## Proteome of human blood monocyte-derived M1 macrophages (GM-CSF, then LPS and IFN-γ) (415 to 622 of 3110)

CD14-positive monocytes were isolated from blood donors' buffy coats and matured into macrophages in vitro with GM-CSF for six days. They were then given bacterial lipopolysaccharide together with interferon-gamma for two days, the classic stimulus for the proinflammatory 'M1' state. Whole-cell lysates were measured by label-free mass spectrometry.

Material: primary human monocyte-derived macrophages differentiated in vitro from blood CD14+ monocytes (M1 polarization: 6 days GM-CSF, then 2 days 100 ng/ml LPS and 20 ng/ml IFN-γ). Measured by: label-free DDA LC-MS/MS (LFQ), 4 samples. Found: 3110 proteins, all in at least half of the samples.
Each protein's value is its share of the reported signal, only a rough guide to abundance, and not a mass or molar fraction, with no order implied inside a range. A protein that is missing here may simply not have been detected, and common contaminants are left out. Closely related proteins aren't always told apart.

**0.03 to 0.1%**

| gene | description |
| --- | --- |
| ACAA1 | 3-ketoacyl-CoA thiolase, peroxisomal |
| ACADVL | Very long-chain specific acyl-CoA dehydrogenase, mitochondrial |
| ACTR1A | Alpha-centractin |
| ADPGK | ADP-dependent glucokinase |
| AHSA1 | Activator of 90 kDa heat shock protein ATPase homolog 1 |
| AIFM1 | Apoptosis-inducing factor 1, mitochondrial |
| AK2 | Adenylate kinase 2, mitochondrial |
| AKR1A1 | Aldo-keto reductase family 1 member A1 |
| ANP32A | Acidic leucine-rich nuclear phosphoprotein 32 family member A |
| ANXA4 | Annexin A4 |
| AP1B1 | AP-1 complex subunit beta-1 |
| AP2A1 | AP-2 complex subunit alpha-1 |
| APMAP | Adipocyte plasma membrane-associated protein |
| ARF6 | ADP-ribosylation factor 6 |
| ATL3 | Atlastin-3 |
| ATP1B1 | Sodium/potassium-transporting ATPase subunit beta-1 |
| ATP1B3 | Sodium/potassium-transporting ATPase subunit beta-3 |
| ATP5MG | ATP synthase F(0) complex subunit g, mitochondrial |
| ATP5MJ | ATP synthase F(0) complex subunit j, mitochondrial |
| ATP6V1C1 | V-type proton ATPase subunit C 1 |
| ATP6V1G1 | V-type proton ATPase subunit G 1 |
| BLVRA | Biliverdin reductase A |
| BLVRB | Flavin reductase (NADPH) |
| BSG | Basigin |
| CA2 | Carbonic anhydrase 2 |
| CASP1 | Caspase-1 |
| CCT2 | T-complex protein 1 subunit beta |
| CCT6A | T-complex protein 1 subunit zeta |
| CD48 | CD48 antigen |
| CD59 | CD59 glycoprotein |
| CD68 | Macrosialin |
| CDK5 | Cyclin-dependent kinase 5 |
| CHI3L1 | Chitinase-3-like protein 1 |
| CIRBP | Cold-inducible RNA-binding protein |
| CKAP4 | Cytoskeleton-associated protein 4 |
| CKB | Creatine kinase B-type |
| CORO1B | Coronin-1B |
| COX5A | Cytochrome c oxidase subunit 5A, mitochondrial |
| COX6C | Cytochrome c oxidase subunit 6C |
| CTSH | Pro-cathepsin H |
| CYB5R1 | NADH-cytochrome b5 reductase 1 |
| CYP27A1 | Sterol 26-hydroxylase, mitochondrial |
| DBI | Acyl-CoA-binding protein |
| DDX17 | Probable ATP-dependent RNA helicase DDX17 |
| DDX39B | Spliceosome RNA helicase DDX39B |
| DHRS7 | Dehydrogenase/reductase SDR family member 7 |
| DHX9 | ATP-dependent RNA helicase A |
| DLST | Dihydrolipoyllysine-residue succinyltransferase component of 2-oxoglutarate dehydrogenase complex, mitochondrial |
| EBP | 3-beta-hydroxysteroid-Delta(8),Delta(7)-isomerase |
| ECHS1 | Enoyl-CoA hydratase, mitochondrial |
| EEF1B2 | Elongation factor 1-beta |
| EEF1D | Elongation factor 1-delta |
| ERH | Enhancer of rudimentary homolog |
| ERP29 | Endoplasmic reticulum resident protein 29 |
| ESD | S-formylglutathione hydrolase |
| ETFA | Electron transfer flavoprotein subunit alpha, mitochondrial |
| F13A1 | Coagulation factor XIII A chain |
| FAU | Ubiquitin-like FUBI-ribosomal protein eS30 fusion protein |
| GATD3 | Glutamine amidotransferase-like class 1 domain-containing protein 3, mitochondrial |
| GBP5 | Guanylate-binding protein 5 |
| GLRX | Glutaredoxin-1 |
| GMFG | Glia maturation factor gamma |
| GNA13 | Guanine nucleotide-binding protein subunit alpha-13 |
| GNS | N-acetylglucosamine-6-sulfatase |
| GOT2 | Aspartate aminotransferase, mitochondrial |
| GPAT3 | Glycerol-3-phosphate acyltransferase 3 |
| GYG1 | Glycogenin-1 |
| H1-10 | Histone H1.10 |
| HIBADH | 3-hydroxyisobutyrate dehydrogenase, mitochondrial |
| HK1 | Hexokinase-1 |
| HK3 | Hexokinase-3 |
| HLA-DPA1 | HLA class II histocompatibility antigen, DP alpha 1 chain |
| HLA-DPB1 | HLA class II histocompatibility antigen, DP beta 1 chain |
| HMGB1/HMGB1P1 | High mobility group protein B1 |
| HNRNPL | Heterogeneous nuclear ribonucleoprotein L |
| HNRNPR | Heterogeneous nuclear ribonucleoprotein R |
| HNRNPUL2 | Heterogeneous nuclear ribonucleoprotein U-like protein 2 |
| HSD17B10 | 3-hydroxyacyl-CoA dehydrogenase type-2 |
| HSP90AB2P | Putative heat shock protein HSP 90-beta 2 |
| HSPE1 | 10 kDa heat shock protein, mitochondrial |
| HVCN1 | Voltage-gated hydrogen channel 1 |
| IDH1 | Isocitrate dehydrogenase [NADP] cytoplasmic |
| IFIT3 | Interferon-induced protein with tetratricopeptide repeats 3 |
| ILF3 | Interleukin enhancer-binding factor 3 |
| IMMT | MICOS complex subunit MIC60 |
| ITGAL | Integrin alpha-L |
| ITGAM | Integrin alpha-M |
| LASP1 | LIM and SH3 domain protein 1 |
| LGMN | Legumain |
| LILRB4 | Leukocyte immunoglobulin-like receptor subfamily B member 4 |
| LITAF | Lipopolysaccharide-induced tumor necrosis factor-alpha factor |
| LMAN2 | Vesicular integral-membrane protein VIP36 |
| LYN | Tyrosine-protein kinase Lyn |
| LYZ | Lysozyme C |
| M6PR | Cation-dependent mannose-6-phosphate receptor |
| MAP4 | Microtubule-associated protein 4 |
| MAPRE1 | Microtubule-associated protein RP/EB family member 1 |
| MATR3 | Matrin-3 |
| MRC1 | Macrophage mannose receptor 1 |
| MTCH2 | Mitochondrial carrier homolog 2 |
| MYO1F | Unconventional myosin-If |
| MYO1G | Unconventional myosin-Ig |
| NANS | N-acetylneuraminate-9-phosphate synthase |
| NAP1L1 | Nucleosome assembly protein 1-like 1 |
| NAPA | Alpha-soluble NSF attachment protein |
| NCF2 | Neutrophil cytosol factor 2 |
| NDUFS3 | NADH dehydrogenase [ubiquinone] iron-sulfur protein 3, mitochondrial |
| NONO | Non-POU domain-containing octamer-binding protein |
| NSF | Vesicle-fusing ATPase |
| NUCB2 | Nucleobindin-2 |
| OGDH | 2-oxoglutarate dehydrogenase complex component E1 |
| PCBP2 | Poly(rC)-binding protein 2 |
| PDXK | Pyridoxal kinase |
| PEA15 | Astrocytic phosphoprotein PEA-15 |
| PFKL | ATP-dependent 6-phosphofructokinase, liver type |
| PLD3 | 5'-3' exonuclease PLD3 |
| PLIN3 | Perilipin-3 |
| PML | Protein PML |
| PPP2R1A | Serine/threonine-protein phosphatase 2A 65 kDa regulatory subunit A alpha isoform |
| PRXL2A | Peroxiredoxin-like 2A |
| PSMA5 | Proteasome subunit alpha type-5 |
| PSMB1 | Proteasome subunit beta type-1 |
| PSMB3 | Proteasome subunit beta type-3 |
| PTMA | Prothymosin alpha |
| RAB10 | Ras-related protein Rab-10 |
| RAB18 | Ras-related protein Rab-18 |
| RAB1B | Ras-related protein Rab-1B |
| RAB21 | Ras-related protein Rab-21 |
| RAB2A | Ras-related protein Rab-2A |
| RAB31 | Ras-related protein Rab-31 |
| RACK1 | Small ribosomal subunit protein RACK1 |
| RAN | GTP-binding nuclear protein Ran |
| RARS1 | Arginine--tRNA ligase, cytoplasmic |
| RBMX | RNA-binding motif protein, X chromosome |
| RFTN1 | Raftlin |
| RPL10/RPL10L | Large ribosomal subunit protein uL16 |
| RPL13A | Large ribosomal subunit protein uL13 |
| RPL14 | Large ribosomal subunit protein eL14 |
| RPL18A | Large ribosomal subunit protein eL20 |
| RPL22 | Large ribosomal subunit protein eL22 |
| RPL23A | Large ribosomal subunit protein uL23 |
| RPL28 | Large ribosomal subunit protein eL28 |
| RPL31 | Large ribosomal subunit protein eL31 |
| RPL35A | Large ribosomal subunit protein eL33 |
| RPL5 | Large ribosomal subunit protein uL18 |
| RPS12 | Small ribosomal subunit protein eS12 |
| RPS14 | Small ribosomal subunit protein uS11 |
| RPS15 | Small ribosomal subunit protein uS19 |
| RPS15A | Small ribosomal subunit protein uS8 |
| RPS17 | Small ribosomal subunit protein eS17 |
| RPS18 | Small ribosomal subunit protein uS13 |
| RPS19 | Small ribosomal subunit protein eS19 |
| RPS7 | Small ribosomal subunit protein eS7 |
| RRBP1 | Ribosome-binding protein 1 |
| RTN3 | Reticulon-3 |
| SAR1A | Small COPII coat GTPase SAR1A |
| SCARB2 | Lysosome membrane protein 2 |
| SCPEP1 | Retinoid-inducible serine carboxypeptidase |
| SEC61A1/SEC61A2 | Protein transport protein Sec61 subunit alpha isoform 1 |
| SERPINH1 | Serpin H1 |
| SET/SETSIP | Protein SET |
| SFPQ | Splicing factor, proline- and glutamine-rich |
| SFXN3 | Sideroflexin-3 |
| SHMT2 | Serine hydroxymethyltransferase, mitochondrial |
| SIRPA | Tyrosine-protein phosphatase non-receptor type substrate 1 |
| SLC15A3 | Solute carrier family 15 member 3 |
| SLC16A3 | Monocarboxylate transporter 4 |
| SLC25A6 | ADP/ATP translocase 3 |
| SLC27A3 | Long-chain fatty acid transport protein 3 |
| SLC3A2 | Amino acid transporter heavy chain SLC3A2 |
| SND1 | Staphylococcal nuclease domain-containing protein 1 |
| SNRPD2 | Small nuclear ribonucleoprotein Sm D2 |
| SNRPD3 | Small nuclear ribonucleoprotein Sm D3 |
| SNRPN/SNRPB | Small nuclear ribonucleoprotein-associated protein N |
| SOAT1 | Sterol O-acyltransferase 1 |
| SP100 | Nuclear autoantigen Sp-100 |
| SPPL2A | Signal peptide peptidase-like 2A |
| SRSF3 | Serine/arginine-rich splicing factor 3 |
| SSR1 | Translocon-associated protein subunit alpha |
| ST13/ST13P5/ST13P4 | Hsc70-interacting protein |
| STIP1 | Stress-induced-phosphoprotein 1 |
| STT3A | Dolichyl-diphosphooligosaccharide--protein glycosyltransferase subunit STT3A |
| STX11 | Syntaxin-11 |
| STX12 | Syntaxin-12 |
| STX7 | Syntaxin-7 |
| STXBP2 | Syntaxin-binding protein 2 |
| SUB1 | Activated RNA polymerase II transcriptional coactivator p15 |
| TECR | Very-long-chain enoyl-CoA reductase |
| TGM2 | Protein-glutamine gamma-glutamyltransferase 2 |
| TMEM109 | Voltage-gated monoatomic cation channel TMEM109 |
| TMPO | Lamina-associated polypeptide 2, isoforms beta/gamma |
| TMX1 | Thioredoxin-related transmembrane protein 1 |
| TRAF1 | TNF receptor-associated factor 1 |
| TWF2 | Twinfilin-2 |
| TXNDC5 | Thioredoxin domain-containing protein 5 |
| UBE2N/UBE2NL | Ubiquitin-conjugating enzyme E2 N |
| UGGT1 | UDP-glucose:glycoprotein glucosyltransferase 1 |
| UQCRC1 | Cytochrome b-c1 complex subunit 1, mitochondrial |
| VAMP3 | Vesicle-associated membrane protein 3 |
| VAMP8 | Vesicle-associated membrane protein 8 |
| VASP | Vasodilator-stimulated phosphoprotein |
| VPS35 | Vacuolar protein sorting-associated protein 35 |
| YWHAQ | 14-3-3 protein theta |
| ZYX | Zyxin |

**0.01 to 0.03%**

| gene name | name |
| --- | --- |
| ATP5PD | ATP synthase peripheral stalk subunit d, mitochondrial |
| EHD4 | EH domain-containing protein 4 |
| GLS | Glutaminase kidney isoform, mitochondrial |
| NIBAN2 | Protein Niban 2 |